pezo-1 – Piezo-type mechanosensitive ion channel component 1 in Caenorhabditis elegans

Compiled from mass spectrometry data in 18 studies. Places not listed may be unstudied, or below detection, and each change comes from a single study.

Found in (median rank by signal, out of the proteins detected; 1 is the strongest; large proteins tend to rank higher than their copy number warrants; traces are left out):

adult worm: no. 980 of 2100 (1 study)
L4 larva: no. 1800 of 6000 (1 study)
whole animal: no. 2700 of 5500 (2 studies, 2300 to 3100)
dauer larva: no. 2000 of 3100 (1 study)
young adult: no. 2600 of 5200 (2 studies)
whole organism: no. 2900 of 4700 (4 studies, 1500 to 3400)
whole body: no. 3200 of 5200 (4 studies, 2900 to 3700)

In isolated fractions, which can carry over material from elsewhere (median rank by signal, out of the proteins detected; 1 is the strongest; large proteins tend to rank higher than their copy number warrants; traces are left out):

L4 larva, mitochondria: no. 1500 of 5900 (1 study)

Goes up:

adult day 10 vs adult day 5 — single whole adult Caenorhabditis elegans worms — 1.8-fold (n=10)
GCN1 mutant vs wild type, young — polysome fraction of Caenorhabditis elegans — 1.6-fold (n=3)
day 6 vs day 0, wild type — insoluble protein aggregates from Caenorhabditis elegans — 1.8-fold (n=3)
day 15 vs day 1 of adulthood, wild type — whole adult C. elegans worms — 1.5-fold (n=4)
adult day 12 vs adult day 2, both control RNAi — whole adult Caenorhabditis elegans worms fed E. coli HT115 — 2.3-fold (n=5)

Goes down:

added Sip1 vs no added chaperone — insoluble fraction of lysate from non-synchronized hsp-17 deletion Caenorhabditis elegans heated at 37 °C — 4-fold (n=4)

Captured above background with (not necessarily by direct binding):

SUTU-7::TurboID pull-down vs rab-3 promoter TurboID control pull-down — streptavidin pull-downs from whole-worm lysates of Caenorhabditis elegans — 6.7-fold (n=3)
UNC-45-miniTurbo proximity labelling vs muscle cytosolic TurboID — streptavidin pull-downs from young adult Caenorhabditis elegans with transgenes expressed in body wall muscle — quantified only in UNC-45 miniTurbo (n=5)